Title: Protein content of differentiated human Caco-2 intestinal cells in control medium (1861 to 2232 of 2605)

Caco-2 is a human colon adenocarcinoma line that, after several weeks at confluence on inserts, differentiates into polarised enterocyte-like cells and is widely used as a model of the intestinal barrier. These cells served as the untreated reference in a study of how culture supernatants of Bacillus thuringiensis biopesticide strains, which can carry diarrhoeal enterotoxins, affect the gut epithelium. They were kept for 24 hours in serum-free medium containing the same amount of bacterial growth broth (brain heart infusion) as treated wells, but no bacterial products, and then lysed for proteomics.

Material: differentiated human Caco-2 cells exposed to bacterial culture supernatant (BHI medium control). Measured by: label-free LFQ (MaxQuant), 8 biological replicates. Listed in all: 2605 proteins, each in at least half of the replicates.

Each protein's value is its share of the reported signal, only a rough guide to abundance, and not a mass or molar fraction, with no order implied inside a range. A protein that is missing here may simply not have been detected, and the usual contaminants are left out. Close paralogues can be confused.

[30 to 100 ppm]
AAMP; AASDHPPT; ABCB10; ABCB6; ACAD9; ACP2; ACSL1; ACTL6A; ACY3; ADA; ADI1; AGK; AGPAT2; AK3.
AKR7A3; ALAD; ALDH16A1; ALG2; AMPD2; ANKS4B; ANO6; AP1M2; AP2A1; AP3B1; APIP; APOOL; ARAP1; ARHGAP18.
ARL6IP5; ASMTL; ATG9A; ATXN10; ATXN2L; AUP1; BAX; BID; CAPN5; CARMIL1; CARS1; CASP7; CBR4; CCDC51.
CCS; CDK11A/CDK11B; CHMP1A; CIAO1; CISD2; CLASP1; CLPTM1; CLPTM1L; COBLL1; COG2; COG8; COMTD1; COQ5; COX20.
CPD; CPSF7; CSDE1; CSNK1A1; CSTF2/CSTF2T; CTH; CTPS1; CTPS2; CTSZ; CXADR; CYB5R1; DCTD; DCTN1; DDRGK1.
DENND10/DENND10P1; DFFA; DHTKD1; DMD; DNAJB11; DNAJC11; DNAJC13; DNAJC3; DRG2; DST; DYNC1LI2; ECHDC1; EDC3; EFHD2.
EGFR; EHD4; EIF1; EIF2B3; EIF2B4; EIF3J; ELAVL1; ELOVL1; EMC1; EPS8; FABP5; FARP1; FASTKD5; FBP1.
FCSK; FKBP8; FLII; FN3KRP; FOLR1; FSCN1; FUBP3; FXR1; GAK; GALNT6; GCLC; GET4; GFM2; GMPPA.
GNA13; GNAI3; GNL1; GOLIM4; GPAA1; GPT2; GTF2F2; GUSB; H2BC21/H2BC3/H2BC17/…; HARS2; HDHD2; HEBP2; HNRNPH2; HNRNPLL.
HPCAL1/HPCA; HSD17B7; HSPBP1; HUWE1; IER3IP1; IL18; ILK; ILKAP; IPO4; IREB2; IRF3; ITGA2; ITM2B; IWS1.
KALRN; KIF13B; KPNA1; KPNA3; L2HGDH; LAMTOR3; LCLAT1; LDAH; LDLR; LEMD2; LMAN2L; LMNB1; LMO7; LSM5.
LUC7L3; LYRM4; LZIC; MAN1B1; MAP2K3; MAPK13; MAPK14; MAVS; MCM5; MCM6; MCM7; ME2; MEMO1; METAP1.
MFGE8; MFN2; MGAT1; MGAT4A; MICOS13; MMS19; MOB1A/MOB1B; MPC1; MRE11; MROH1; MRPL15; MRPL23; MRPL4; MRPL44.
MRPL47; MRPL48; MRPS2; MRPS9; MTAP; MTARC2; MTDH; MTX2; MVK; MYOF; NAA15; NAA25; NADSYN1; NAPRT.
NASP; NAXD; NDUFA10; NDUFA9; NDUFAF2; NDUFAF3; NDUFS3; NDUFV1; NIP7; NLN; NMD3; NMT2; NOP58; NPC1.
NRAS; NT5C2; NTPCR; NUDT19; NUDT8; NUP155; NUP205; ODR4; OPLAH; OSGEP; PABPN1/PABPN1L; PAM16; PANK4; PBXIP1.
PCBD2; PCYOX1L; PDK1; PDLIM2; PDP1; PELP1; PFDN1; PFDN5; PFDN6; PFN2; PHF5A; PHYHIPL/PHYHIP; PIGK; PIGU.
PIN4; PLEKHA1; PLP2; PMVK; PNKD; PNPLA6; POGLUT3; POMP; PPP1R7; PPP2R5A; PPP5C; PPP6R2; PREB; PRKACA/PRKACB.
PRKAR1A; PRKCD; PRPF40A; PRPF6; PRPS1; PRXL2B; PSAT1; PSMD9; PSMG4; PTBP3; PTCD3; PTPMT1; PTPN23; PTPRK.
PURB; PUS1; PVR; PXN; PYM1; RAB22A; RAB25; RAB8A/RAB8B; RABGGTA; RAD23A; RAD50; RALA; RBBP4; RBM25.
RCC1; RDH10; RETSAT; RHOG; RHPN2; RPL36AL; RRM2; RTN4IP1; S100A14; SCAMP1; SCYL2; SDCBP2; SDF2; SDHD.
SEC16A; SEC23B; SEC61G; SEC62; SF3B6; SH3BGRL; SKIC2; SKIC3; SLC12A7; SLC25A15; SLC33A1; SLC35B2; SLC44A1; SMAP.
SMU1; SMYD5; SNAP23; SNRPG/SNRPGP15; SPRYD4; SQLE; SRM; SRRT; SRSF11; SRSF9; STAT3; STBD1; STK26; STRN.
STX5; TASOR; TATDN1; TBCB; TCEA1/TCEA2; TCOF1; TCP11L1; TFB2M; THEM6; THUMPD1; TIAL1; TIGAR; TIPRL; TMEM109.
TMEM30A; TMEM41B; TNPO3; TOMM6; TOMM7; TPM4; TRIM3; TRIP10; TRMT112; TRMT6; TRNT1; TVP23B; TXN2; UAP1L1.
UBA3; UBAP2L; UFD1; UFL1; UFSP2; UGT8; UQCC2; UROD; USP10; USP7; UTRN; UXS1; VAV2; VPS26B.
VSIR; WASL; WBP11; XPNPEP2; YIPF5; YTHDF1/YTHDF3; ZPR1; ZYX.